## 5574977 (ATP synthase delta chain, mitochondrial), Aedes aegypti

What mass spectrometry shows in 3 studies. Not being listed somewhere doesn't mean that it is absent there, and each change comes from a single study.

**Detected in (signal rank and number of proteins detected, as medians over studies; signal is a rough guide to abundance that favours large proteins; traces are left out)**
* Aag-2 cells — #190 of 1400 (1 study)
* larva — #240 of 860 (1 study)
* Aag-2 cells (Aedes aegypti with Chikungunya virus) — #310 of 1300 (1 study)
* testis (Aedes aegypti with Wolbachia pipientis) — #530 of 2400 (1 study)
* embryo (Aedes aegypti with Wolbachia pipientis) — #360 of 1000 (1 study)